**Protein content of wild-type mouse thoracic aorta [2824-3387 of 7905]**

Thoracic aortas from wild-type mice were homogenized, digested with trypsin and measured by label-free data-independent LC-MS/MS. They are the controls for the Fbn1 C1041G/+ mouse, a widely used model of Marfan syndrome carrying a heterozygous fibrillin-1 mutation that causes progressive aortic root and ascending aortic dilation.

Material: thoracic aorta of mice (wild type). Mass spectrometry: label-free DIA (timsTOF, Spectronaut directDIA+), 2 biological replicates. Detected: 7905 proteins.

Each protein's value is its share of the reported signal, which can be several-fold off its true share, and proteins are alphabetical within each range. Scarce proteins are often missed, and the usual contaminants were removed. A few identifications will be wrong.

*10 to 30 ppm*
Gene name,Description
Abca8b,ABC-type organic anion transporter ABCA8B
Abcb1a,ATP-dependent translocase ABCB1
Abcd1,ATP-binding cassette sub-family D member 1
Abcf2,ATP-binding cassette sub-family F member 2
Abi2,Abl interactor 2
Abraxas2,BRISC complex subunit Abraxas 2
Acy1,N-acyl-aliphatic-L-amino acid amidohydrolase
Acy3,N-acyl-aromatic-L-amino acid amidohydrolase (carboxylate-forming)
Acyp1,Acylphosphatase-1
Adam17,Disintegrin and metalloproteinase domain-containing protein 17
Adck1,AarF domain-containing protein kinase 1
Adcy9,Adenylate cyclase type 9
Adpgk,ADP-dependent glucokinase
Adprh,ADP-ribosylhydrolase ARH1
Afap1,Actin filament-associated protein 1
Afg1l,AFG1-like ATPase
Afg2b,ATPase family gene 2 protein homolog B
Agap3,"Arf-GAP with GTPase, ANK repeat and PH domain-containing protein 3"
Ago3,Protein argonaute-3
Agpat4,1-acyl-sn-glycerol-3-phosphate acyltransferase delta
Ahctf1,Protein ELYS
Akr1c14,3-alpha-hydroxysteroid dehydrogenase type 1
Aldh16a1,Aldehyde dehydrogenase family 16 member A1
Aldh1a7,"Aldehyde dehydrogenase, cytosolic 1"
Alg2,"Alpha-1,3/1,6-mannosyltransferase ALG2"
Alpl,"Alkaline phosphatase, tissue-nonspecific isozyme"
Anapc2,Anaphase-promoting complex subunit 2
Anapc4,Anaphase-promoting complex subunit 4
Ank1,Ankyrin-1
Antxr1,Anthrax toxin receptor 1
Appl2,DCC-interacting protein 13-beta
Arap1,"Arf-GAP with Rho-GAP domain, ANK repeat and PH domain-containing protein 1"
Arglu1,Arginine and glutamate-rich protein 1
Arhgef25,Rho guanine nucleotide exchange factor 25
Armc8,Armadillo repeat-containing protein 8
Art3,Ecto-ADP-ribosyltransferase 3
Atp6ap1,V-type proton ATPase subunit S1
Atp6v1d,V-type proton ATPase subunit D
Aup1,Lipid droplet-regulating VLDL assembly factor AUP1
Azgp1,Zinc-alpha-2-glycoprotein
B3glct,"Beta-1,3-glucosyltransferase"
Babam2,BRISC and BRCA1-A complex member 2
Bag6,Large proline-rich protein BAG6
Baz1b,Tyrosine-protein kinase BAZ1B
Bcap29,B-cell receptor-associated protein 29
Bckdk,Branched-chain alpha-ketoacid dehydrogenase kinase
Bcs1l,Mitochondrial chaperone BCS1
Bin1,Myc box-dependent-interacting protein 1
Bmp1,Bone morphogenetic protein 1
Bnip2,BCL2/adenovirus E1B 19 kDa protein-interacting protein 2
Brcc3,Lys-63-specific deubiquitinase BRCC36
Brd10,Bromodomain containing 10
Brd4,Bromodomain-containing protein 4
Bud31,Protein BUD31 homolog
C2cd2l,Phospholipid transfer protein C2CD2L
C5,Complement C5
C8a,Complement component C8 alpha chain
Ca5b,"Carbonic anhydrase 5B, mitochondrial"
Calcoco1,Calcium-binding and coiled-coil domain-containing protein 1
Capn7,Calpain-7
Carm1,Histone-arginine methyltransferase CARM1
Cask,Peripheral plasma membrane protein CASK
Cc2d1a,Coiled-coil and C2 domain-containing protein 1A
Ccar2,Cell cycle and apoptosis regulator protein 2
Ccdc124,Coiled-coil domain-containing protein 124
Ccdc141,Coiled-coil domain-containing protein 141
Ccdc22,Coiled-coil domain-containing protein 22
Ccdc6,Coiled-coil domain-containing protein 6
Ccdc93,Coiled-coil domain-containing protein 93
Ccs,Copper chaperone for superoxide dismutase
Cd209d,CD209 antigen-like protein D
Cd82,CD82 antigen
Cd93,Complement component C1q receptor
Cdk5,Cyclin-dependent kinase 5
Cemip2,Cell surface hyaluronidase
Cetn2,Centrin-2
Cfp,Properdin
Chdh,"Choline dehydrogenase, mitochondrial"
Chrdl1,Chordin-like protein 1
Chtop,Chromatin target of PRMT1 protein
Clcc1,Chloride channel CLIC-like protein 1
Clcn4,H(+)/Cl(-) exchange transporter 4
Clcn7,H(+)/Cl(-) exchange transporter 7
Clec11a,C-type lectin domain family 11 member A
Clec14a,C-type lectin domain family 14 member A
Clec3a,C-type lectin domain family 3 member A
Clec3b,Tetranectin
Clptm1,Putative lipid scramblase CLPTM1
Clptm1l,Lipid scramblase CLPTM1L
Clstn1,Calsyntenin-1
Cluh,Clustered mitochondria protein homolog
Cmtr1,Cap-specific mRNA (nucleoside-2'-O-)-methyltransferase 1
Cnrip1,CB1 cannabinoid receptor-interacting protein 1
Coasy,Bifunctional coenzyme A synthase
Cobll1,Cordon-bleu protein-like 1
Cog5,Conserved oligomeric Golgi complex subunit 5
Comtd1,Catechol O-methyltransferase domain-containing protein 1
Cops6,COP9 signalosome complex subunit 6
Coq9,"Ubiquinone biosynthesis protein COQ9, mitochondrial"
Coro7,Coronin-7
Cox20,"Cytochrome c oxidase assembly protein COX20, mitochondrial"
Cox5b,"Cytochrome c oxidase subunit 5B, mitochondrial"
Cpb2,Carboxypeptidase B2
Cpne5,Copine-5
Cpsf7,Cleavage and polyadenylation specificity factor subunit 7
Crot,Peroxisomal carnitine O-octanoyltransferase
Crygc,Gamma-crystallin C
Crygs,Gamma-crystallin S
Cryzl1,Quinone oxidoreductase-like protein 1
Csnk2b,Casein kinase II subunit beta
Cstf3,Cleavage stimulation factor subunit 3
Ctsl,Procathepsin L
Cttnbp2nl,CTTNBP2 N-terminal-like protein
Cyb5b,Cytochrome b5 type B
Cyba,Cytochrome b-245 light chain
D17h6s53e,Uncharacterized protein C6orf47 homolog
Daam1,Disheveled-associated activator of morphogenesis 1
Dcaf11,DDB1- and CUL4-associated factor 11
Dcaf7,DDB1- and CUL4-associated factor 7
Dctn6,Dynactin subunit 6
Ddah1,"N(G),N(G)-dimethylarginine dimethylaminohydrolase 1"
Ddi2,Protein DDI1 homolog 2
Ddx23,Probable ATP-dependent RNA helicase DDX23
Dgka,Diacylglycerol kinase alpha
Dglucy,"D-glutamate cyclase, mitochondrial"
Dhrs3,Short-chain dehydrogenase/reductase 3
Dip2a,Disco interacting protein 2 homolog A
Dnaja4,DnaJ homolog subfamily A member 4
Dnajb5,DnaJ homolog subfamily B member 5
Dnajc13,DnaJ heat shock protein family (Hsp40) member C13
Dock9,Dedicator of cytokinesis protein 9
Dok1,Docking protein 1
Dpysl5,Dihydropyrimidinase-related protein 5
Drg1,Developmentally-regulated GTP-binding protein 1
Dus3l,tRNA-dihydrouridine(47) synthase
Echdc2,"Enoyl-CoA hydratase domain-containing protein 2, mitochondrial"
Efl1,Elongation factor-like GTPase 1
Eif2b4,Translation initiation factor eIF2B subunit delta
Elmod2,ELMO domain-containing protein 2
Eloc,Elongin-C
Elp2,Elongator complex protein 2
Emilin2,EMILIN-2
Endog,"Endonuclease G, mitochondrial"
Eogt,EGF domain-specific O-linked N-acetylglucosamine transferase
Epb41l3,Band 4.1-like protein 3
Ephb3,Ephrin type-B receptor 3
Epm2aip1,EPM2A-interacting protein 1
Eppk1,Epiplakin
Eps15,Epidermal growth factor receptor substrate 15
Eps15l1,Epidermal growth factor receptor substrate 15-like 1
Esam,Endothelial cell-selective adhesion molecule
Exosc4,Exosome complex component RRP41
Exosc8,Exosome complex component RRP43
F12,Coagulation factor XII
F13b,Coagulation factor XIII B chain
Fads3,Fatty acid desaturase 3
Faf1,FAS-associated factor 1
Fahd1,"Oxaloacetate tautomerase FAHD1, mitochondrial"
Fam118a,Protein FAM118A
Fam120c,Constitutive coactivator of PPAR-gamma-like protein 2
Farp1,"FERM, ARHGEF and pleckstrin domain-containing protein 1"
Fars2,"Phenylalanine--tRNA ligase, mitochondrial"
Faxc,Failed axon connections homolog
Fbxo22,F-box only protein 22
Fcho2,F-BAR domain only protein 2
Fdx1,"Adrenodoxin, mitochondrial"
Fdxr,"NADPH:adrenodoxin oxidoreductase, mitochondrial"
Fhip2a,FHF complex subunit HOOK interacting protein 2A
Filip1,Filamin A interacting protein 1
Fmnl1,Formin-like protein 1
Fndc3b,Fibronectin type III domain-containing protein 3B
Fry,Protein furry homolog
Fryl,FRY like transcription coactivator
Fto,Alpha-ketoglutarate-dependent dioxygenase FTO
Fut11,GDP-fucose protein O-fucosyltransferase 4
Fxr2,FMR1 autosomal homolog 2
Fyttd1,UAP56-interacting factor
Fzd2,Frizzled-2
Gaa,Lysosomal alpha-glucosidase
Gabarap,Gamma-aminobutyric acid receptor associated protein
Gabarapl2,Gamma-aminobutyric acid receptor-associated protein-like 2
Galnt16,Polypeptide N-acetylgalactosaminyltransferase 16
Gapvd1,GTPase-activating protein and VPS9 domain-containing protein 1
Gatad2b,Transcriptional repressor p66-beta
Gdpd1,Lysophospholipase D GDPD1
Gfpt1,Glutamine--fructose-6-phosphate aminotransferase [isomerizing] 1
Gfpt2,Glutamine--fructose-6-phosphate aminotransferase [isomerizing] 2
Ggcx,Vitamin K-dependent gamma-carboxylase
Ggps1,Geranylgeranyl pyrophosphate synthase
Glb1,Beta-galactosidase
Gm49368,"Predicted gene, 49368"
Gmpr,GMP reductase 1
Gng12,Guanine nucleotide-binding protein G(I)/G(S)/G(O) subunit gamma-12
Gng5,Guanine nucleotide-binding protein G(I)/G(S)/G(O) subunit gamma-5
Golgb1,Golgin B1
Gp1bb,Platelet glycoprotein Ib beta chain
Gpaa1,GPI-anchor transamidase component GPAA1
Gpm6a,Neuronal membrane glycoprotein M6-a
Gpm6b,Neuronal membrane glycoprotein M6-b
Gpnmb,Transmembrane glycoprotein NMB
Gpsm1,G-protein-signaling modulator 1
Gpx7,Glutathione peroxidase 7
Grip2,Glutamate receptor interacting protein 2
Grk2,Beta-adrenergic receptor kinase 1
Gtf2i,General transcription factor II-I
Guk1,Guanylate kinase
Gys1,"Glycogen [starch] synthase, muscle"
H2-Ab1,"H-2 class II histocompatibility antigen, A beta chain"
Hcfc2,Host cell factor 2
Hectd3,E3 ubiquitin-protein ligase HECTD3
Hhatl,Protein-cysteine N-palmitoyltransferase HHAT-like protein
Hip1r,Huntingtin-interacting protein 1-related protein
Homer3,Homer protein homolog 3
Hycc1,Hyccin
Ier3ip1,Immediate early response 3-interacting protein 1
Igf2r,Cation-independent mannose-6-phosphate receptor
Ighv1-18,Immunoglobulin heavy variable V1-18
Ighv1-37,Immunoglobulin heavy variable 1-37
Ighv1-82,Immunoglobulin heavy variable 1-82
Ighv5-4,Immunoglobulin heavy variable 5-4
Ighv6-6,Immunoglobulin heavy variable 6-6
Igkv1-135,Immunoglobulin kappa variable 1-135
Igkv6-15,Immunoglobulin kappa variable 6-15
Igkv9-124,Immunoglobulin kappa chain variable 9-124
Igtp,Immunity-related GTPase family M protein 3
Ik,Protein Red
Ilkap,Integrin-linked kinase-associated serine/threonine phosphatase 2C
Impact,Protein IMPACT
Inpp5d,"Phosphatidylinositol 3,4,5-trisphosphate 5-phosphatase 1"
Inpp5k,Inositol polyphosphate 5-phosphatase K
Iqsec1,IQ motif and Sec7 domain 1
Ireb2,Iron-responsive element-binding protein 2
Irf2bpl,Probable E3 ubiquitin-protein ligase IRF2BPL
Irgm1,Immunity-related GTPase family M protein 1
Isg15,Ubiquitin-like protein ISG15
Itga6,Integrin alpha-6
Itgb2,Integrin beta-2
Itgb4,Integrin beta-4
Itgbl1,Integrin beta-like protein 1
Itm2b,Integral membrane protein 2B
Itpr2,"Inositol 1,4,5-trisphosphate-gated calcium channel ITPR2"
Itpr3,"Inositol 1,4,5-trisphosphate-gated calcium channel ITPR3"
Jagn1,Protein jagunal homolog 1
Jak1,Tyrosine-protein kinase
Kalrn,Kalirin
Kcnma1,Calcium-activated potassium channel subunit alpha-1
Kidins220,Kinase D-interacting substrate of 220 kDa
Kirrel1,Kin of IRRE-like protein 1
Klhl41,Kelch-like protein 41
Klkb1,Plasma kallikrein
L2hgdh,"L-2-hydroxyglutarate dehydrogenase, mitochondrial"
Lancl3,LanC-like protein 3
Lars2,"Probable leucine--tRNA ligase, mitochondrial"
Letmd1,LETM1 domain-containing protein 1
Lgals8,Galectin-8
Lman2l,VIP36-like protein
Lpcat3,Lysophospholipid acyltransferase 5
Lpl,Lipoprotein lipase
Lrch3,DISP complex protein LRCH3
Lrrc57,Leucine-rich repeat-containing protein 57
Lrrn4,Leucine-rich repeat neuronal protein 4
Lsm12,Protein LSM12
Lsm2,U6 snRNA-associated Sm-like protein LSm2
Lsm8,U6 snRNA-associated Sm-like protein LSm8
Luc7l3,Luc7-like protein 3
Lynx1,Ly-6/neurotoxin-like protein 1
Maged2,Melanoma-associated antigen D1
Map2k5,Dual specificity mitogen-activated protein kinase kinase 5
Map2k6,Dual specificity mitogen-activated protein kinase kinase 6
Map3k3,Mitogen-activated protein kinase kinase kinase 3
Map3k5,Mitogen-activated protein kinase kinase kinase 5
Map6,Microtubule-associated protein 6
Mapkapk2,MAP kinase-activated protein kinase 2
Marcks,Myristoylated alanine-rich C-kinase substrate
Mark1,Serine/threonine-protein kinase MARK1
Matn2,Matrilin-2
Mcts1,Malignant T-cell-amplified sequence 1
Me2,"NAD-dependent malic enzyme, mitochondrial"
Me3,"NADP-dependent malic enzyme, mitochondrial"
Mia3,Transport and Golgi organization protein 1 homolog
Mlycd,"Malonyl-CoA decarboxylase, mitochondrial"
Mmab,Corrinoid adenosyltransferase MMAB
Mmp17,Matrix metalloproteinase-17
Mon2,Protein MON2 homolog
Mpp1,55 kDa erythrocyte membrane protein
Mpp7,MAGUK p55 subfamily member 7
Mpv17,Mitochondrial inner membrane protein Mpv17
Mrpl28,Large ribosomal subunit protein bL28m
Mrrf,"Ribosome-recycling factor, mitochondrial"
mt-Co3,Cytochrome c oxidase subunit 3
mt-Nd2,NADH-ubiquinone oxidoreductase chain 2
Mta1,Metastasis associated 1
Mtmr6,"Phosphatidylinositol-3,5-bisphosphate 3-phosphatase MTMR6"
Mtmr9,Myotubularin-related protein 9
Mtr,Methionine synthase
Naa25,"N-alpha-acetyltransferase 25, NatB auxiliary subunit"
Naa50,N-alpha-acetyltransferase 50
Nadk2,"NAD kinase 2, mitochondrial"
Nck1,SH2/SH3 adapter protein Nck1
Ndufa1,NADH dehydrogenase [ubiquinone] 1 alpha subcomplex subunit 1
Ndufaf3,NADH dehydrogenase [ubiquinone] 1 alpha subcomplex assembly factor 3
Ndufaf4,NADH dehydrogenase [ubiquinone] 1 alpha subcomplex assembly factor 4
Ndufb4,NADH dehydrogenase [ubiquinone] 1 beta subcomplex subunit 4
Necap2,Adaptin ear-binding coat-associated protein 2
Nes,Nestin
Nfatc1,"Nuclear factor of activated T cells, cytoplasmic, calcineurin dependent 1"
Ngef,Ephexin-1
Ngly1,Peptide-N(4)-(N-acetyl-beta-glucosaminyl)asparagine amidase
Nherf2,Na(+)/H(+) exchange regulatory cofactor NHE-RF
Nisch,Nischarin
Nmral1,NmrA-like family domain-containing protein 1
Nolc1,Nucleolar and coiled-body phosphoprotein 1
Nos1ap,Carboxyl-terminal PDZ ligand of neuronal nitric oxide synthase protein
Npc1,NPC intracellular cholesterol transporter 1
Npr2,Atrial natriuretic peptide receptor 2
Nrbp2,Nuclear receptor-binding protein 2
Nsdhl,"Sterol-4-alpha-carboxylate 3-dehydrogenase, decarboxylating"
Nt5c2,Cytosolic purine 5'-nucleotidase
Nt5c3a,Cytosolic 5'-nucleotidase 3A
Nudcd1,NudC domain-containing protein 1
Nudt3,Nudix hydrolase 3
Nudt5,ADP-sugar pyrophosphatase
Nudt9,"ADP-ribose pyrophosphatase, mitochondrial"
Numbl,Numb-like protein
Nup155,Nuclear pore complex protein Nup155
Nup160,Nuclear pore complex protein Nup160
Nup54,Nuclear pore complex protein Nup54
Nup85,Nuclear pore complex protein Nup85
Nup88,Nuclear pore complex protein Nup88
Oga,Protein O-GlcNAcase
Osbpl11,Oxysterol-binding protein-related protein 11
P01644,Ig kappa chain V-V region HP R16.7
P2rx4,P2X purinoceptor
P3h1,Prolyl 3-hydroxylase 1
Paip1,Polyadenylate-binding protein-interacting protein 1
Pakap,PALM2-AKAP2 fusion protein
Pald1,Paladin
Paox,Peroxisomal N(1)-acetyl-spermine/spermidine oxidase
Parp4,Protein mono-ADP-ribosyltransferase PARP4
Parvb,Beta-parvin
Pcnp,PEST proteolytic signal-containing nuclear protein
Pcolce2,Procollagen C-endopeptidase enhancer 2
Pds5b,Sister chromatid cohesion protein PDS5 homolog B
Pdzd8,PDZ domain-containing protein 8
Pef1,Peflin
Pelo,Protein pelota homolog
Pfdn2,Prefoldin subunit 2
Pfkfb3,"6-phosphofructo-2-kinase/fructose-2,6-biphosphatase 3"
Pgam5,"Serine/threonine-protein phosphatase PGAM5, mitochondrial"
Pgap1,GPI inositol-deacylase
Pgm2l1,"Glucose 1,6-bisphosphate synthase"
Phf2,Lysine-specific demethylase PHF2
Phka2,"Phosphorylase b kinase regulatory subunit alpha, liver isoform"
Phkb,Phosphorylase b kinase regulatory subunit beta
Pigs,GPI-anchor transamidase component PIGS
Pigt,GPI-anchor transamidase component PIGT
Pik3r4,Phosphoinositide 3-kinase regulatory subunit 4
Pir,Pirin
Plcg1,"1-phosphatidylinositol 4,5-bisphosphate phosphodiesterase gamma-1"
Plek,Pleckstrin
Plp1,Myelin proteolipid protein
Plpp1,Phospholipid phosphatase 1
Plvap,Plasmalemma vesicle associated protein
Pmpcb,Mitochondrial-processing peptidase subunit beta
Pnkp,Bifunctional polynucleotide phosphatase/kinase
Pnpla8,Calcium-independent phospholipase A2-gamma
Podn,Podocan
Polr2a,DNA-directed RNA polymerase II subunit RPB1
Popdc2,Popeye domain-containing protein 2
Ppan,Suppressor of SWI4 1 homolog
Ppm1f,Protein phosphatase 1F
Ppp2r2d,Serine/threonine-protein phosphatase 2A 55 kDa regulatory subunit B delta isoform
Pqbp1,Polyglutamine-binding protein 1
Prdm6,Putative histone-lysine N-methyltransferase PRDM6
Prkab2,5'-AMP-activated protein kinase subunit beta-2
Prkaca,cAMP-dependent protein kinase catalytic subunit alpha
Prkar2b,cAMP-dependent protein kinase type II-beta regulatory subunit
Prkra,Interferon-inducible double-stranded RNA-dependent protein kinase activator A
Pros1,Vitamin K-dependent protein S
Prpf31,U4/U6 small nuclear ribonucleoprotein Prp31
Prpf38b,Pre-mRNA-splicing factor 38B
Prpf40a,Pre-mRNA-processing factor 40 homolog A
Prps1l1,ribose-phosphate diphosphokinase
Prxl2b,Prostamide/prostaglandin F synthase
Psmd14,26S proteasome non-ATPase regulatory subunit 14
Psmg2,Proteasome assembly chaperone 2
Ptbp2,Polypyrimidine tract-binding protein 2
Ptbp3,Polypyrimidine tract-binding protein 3
Ptpn2,Tyrosine-protein phosphatase non-receptor type 2
Ptprd,Receptor-type tyrosine-protein phosphatase delta
Pts,6-pyruvoyl tetrahydrobiopterin synthase
Q8C3W1,Uncharacterized protein C1orf198 homolog
Rab3gap2,RAB3 GTPase activating protein subunit 2
Rab4a,Ras-related protein Rab-4A
Rabgap1,Rab GTPase-activating protein 1
Rabggta,Geranylgeranyl transferase type-2 subunit alpha
Rac3,small monomeric GTPase
Rad21,Double-strand-break repair protein rad21 homolog
Ralgapa2,Ral GTPase-activating protein subunit alpha-2
Ralgapb,Ral GTPase-activating protein subunit beta
Rasgrp2,RAS guanyl-releasing protein 2
Rbm12,RNA-binding protein 12
Rbm17,Splicing factor 45
Rbms3,"RNA-binding motif, single-stranded-interacting protein 3"
Rcbtb2,RCC1 and BTB domain-containing protein 2
Retn,Resistin
Rexo2,"Oligoribonuclease, mitochondrial"
Rida,2-iminobutanoate/2-iminopropanoate deaminase
Rilpl1,RILP-like protein 1
Ripk1,Receptor-interacting serine/threonine-protein kinase 1
Rnf213,E3 ubiquitin-protein ligase RNF213
Rnf40,E3 ubiquitin-protein ligase BRE1B
RO60,RNA-binding protein Ro60
Rplp1,Large ribosomal subunit protein P1
Rufy1,RUN and FYVE domain-containing protein 1
Rusf1,RUS family member 1
S100a10,Protein S100-A10
Safb2,Scaffold attachment factor B2
Scamp2,Secretory carrier-associated membrane protein 2
Sco1,"Protein SCO1 homolog, mitochondrial"
Sec63,Translocation protein SEC63 homolog
Sel1l,Protein sel-1 homolog 1
Selenoi,Ethanolaminephosphotransferase 1
Selenop,Selenoprotein P
Selenot,Thioredoxin reductase-like selenoprotein T
Sema3b,Semaphorin-3B
Sepsecs,O-phosphoseryl-tRNA(Sec) selenium transferase
Serhl,Serine hydrolase-like protein
Sf3b6,Splicing factor 3B subunit 6
Shoc2,Leucine-rich repeat protein SHOC-2
Sidt2,SID1 transmembrane family member 2
Sipa1l2,Signal-induced proliferation-associated 1-like protein 2
Sirt5,"NAD-dependent protein deacylase sirtuin-5, mitochondrial"
Skic3,Superkiller complex protein 3
Slc25a23,Mitochondrial adenyl nucleotide antiporter SLC25A23
Slc30a7,Zinc transporter 7
Slc8a2,Sodium/calcium exchanger 2
Slc9a1,Sodium/hydrogen exchanger 1
Slpi,Antileukoproteinase
Smad1,Mothers against decapentaplegic homolog 1
Smarca2,SWI/SNF-related matrix-associated actin-dependent regulator of chromatin subfamily A member 2
Smarce1,SWI/SNF-related matrix-associated actin-dependent regulator of chromatin subfamily E member 1
Smoc2,SPARC-related modular calcium-binding protein 2
Snrpb2,U2 small nuclear ribonucleoprotein B''
Snrpg,Small nuclear ribonucleoprotein G
Snx27,Sorting nexin-27
Snx4,Sorting nexin-4
Sort1,Sortilin
Spart,Spartin
Spata31h-ps1,"SPATA31 subfamily H, pseudogene 1"
Spta1,"Spectrin alpha chain, erythrocytic 1"
Srf,Serum response factor
Srp54c,Signal recognition particle 54 kDa protein
Srpra,Signal recognition particle receptor subunit alpha
Srpx,Sushi-repeat-containing protein SRPX
Srrm1,Serine/arginine repetitive matrix protein 1
Srrm2,Serine/arginine repetitive matrix protein 2
Ssh3,Protein phosphatase Slingshot homolog 3
Stag2,Cohesin subunit SA-2
Stambp,STAM-binding protein
Stat6,Signal transducer and transcription activator 6
Stau1,Double-stranded RNA-binding protein Staufen homolog 1
Stk17b,Serine/threonine-protein kinase 17B
Stk26,Serine/threonine-protein kinase 26
Stk38l,Serine/threonine-protein kinase 38-like
Stk39,STE20/SPS1-related proline-alanine-rich protein kinase
Stoml2,"Stomatin-like protein 2, mitochondrial"
Strada,STE20-related kinase adapter protein alpha
Strn,Striatin
Stx18,Syntaxin-18
Stx5,Syntaxin-5
Sumo1,Small ubiquitin-related modifier 1
Supt4h1a/Supt4h1b,Transcription elongation factor SPT4-A
Swap70,Switch-associated protein 70
Syngr3,Synaptogyrin-3
Taco1,Translational activator of cytochrome c oxidase 1
Tapt1,Transmembrane anterior posterior transformation protein 1
Tars2,"Threonine--tRNA ligase, mitochondrial"
Tbc1d15,TBC1 domain family member 15
Tbc1d7,TBC1 domain family member 7
Tceal3,Transcription elongation factor A protein-like 3
Tgoln1,Trans-Golgi network integral membrane protein 1
Thoc3,THO complex subunit 3
Thyn1,Thymocyte nuclear protein 1
Timm23,Translocase of inner mitochondrial membrane 23
Timp2,Metalloproteinase inhibitor 2
Tmem106b,Transmembrane protein 106B
Tmem119,Transmembrane protein 119
Tmem126a,Transmembrane protein 126A
Tmem14c,Transmembrane protein 14C
Tmem165,Putative divalent cation/proton antiporter TMEM165
Tmem19,Transmembrane protein 19
Tmem214,Transmembrane protein 214
Tmem245,Transmembrane protein 245
Tnks1bp1,182 kDa tankyrase-1-binding protein
Tnpo2,"Transportin 2 (importin 3, karyopherin beta 2b)"
Tns3,Tensin-3
Tollip,Toll-interacting protein
Tom1,Target of Myb1 membrane trafficking protein
Top3b,DNA topoisomerase 3-beta-1
Tor1aip2,Torsin-1A-interacting protein 2
Tor3a,Torsin-3A
Tor4a,Torsin-4A
Tpmt,Thiopurine S-methyltransferase
Trappc11,Trafficking protein particle complex subunit 11
Trappc13,Trafficking protein particle complex subunit 13
Trappc2l,Trafficking protein particle complex subunit 2-like protein
Trappc8,Trafficking protein particle complex 8
Trim3,Tripartite motif-containing protein 3
Trio,Triple functional domain protein
Trpv2,Transient receptor potential cation channel subfamily V member 2
Tspan3,Tetraspanin-3
Tti1,TELO2-interacting protein 1 homolog
Tubg1,Tubulin gamma-1 chain
Tulp3,Tubby-related protein 3
Txndc17,Thioredoxin domain-containing protein 17
Txnip,Thioredoxin-interacting protein
Txnrd3,Thioredoxin reductase 3
Uaca,Uveal autoantigen with coiled-coil domains and ankyrin repeats
Ubap2l,Ubiquitin-associated protein 2-like
Ube2k,Ubiquitin-conjugating enzyme E2 K
Ube2o,(E3-independent) E2 ubiquitin-conjugating enzyme UBE2O
Ube3a,Ubiquitin-protein ligase E3A
Ublcp1,Ubiquitin-like domain-containing CTD phosphatase 1
Ubxn4,UBX domain-containing protein 4
Ubxn6,UBX domain-containing protein 6
Uevld,Ubiquitin-conjugating enzyme E2 variant 3
Ufm1,Ubiquitin-fold modifier 1
Usp47,Ubiquitin carboxyl-terminal hydrolase 47
Vac14,Protein VAC14 homolog
Vamp3,Vesicle-associated membrane protein 3
Vamp5,Vesicle-associated membrane protein 5
Vamp7,Vesicle-associated membrane protein 7
Vamp8,Vesicle-associated membrane protein 8
Vasn,Vasorin
Vldlr,Very low-density lipoprotein receptor
Vps16,Vacuolar protein sorting-associated protein 16 homolog
Vps33a,Vacuolar protein sorting-associated protein 33A
Vps33b,Vacuolar protein sorting-associated protein 33B
Vps53,Vacuolar protein sorting-associated protein 53 homolog
Vta1,Vacuolar protein sorting-associated protein VTA1 homolog
Washc4,WASH complex subunit 4
Washc5,WASH complex subunit 5
Wdr20,WD repeat-containing protein 20
Wdr26,WD repeat-containing protein 26
Wdr48,WD repeat-containing protein 48
Wdr77,Methylosome protein WDR77
Wdr91,WD repeat-containing protein 91
Wipi2,WD repeat domain phosphoinositide-interacting protein 2
Wnk1,Serine/threonine-protein kinase WNK1
Wnt16,Protein Wnt-16
Wwp2,NEDD4-like E3 ubiquitin-protein ligase WWP2
Xpo7,Exportin-7
Xpr1,Solute carrier family 53 member 1
Xrcc5,X-ray repair cross-complementing protein 5
Xrn2,5'-3' exoribonuclease 2
Xxylt1,Xyloside xylosyltransferase 1
Yme1l1,ATP-dependent zinc metalloprotease YME1L1
Yrdc,Threonylcarbamoyl-AMP synthase
Zc3h15,Zinc finger CCCH domain-containing protein 15
Zc3hav1,Zinc finger CCCH-type antiviral protein 1
Zfr,Zinc finger RNA-binding protein
Zfx,Zinc finger X-chromosomal protein
Znf706,Zinc finger protein 706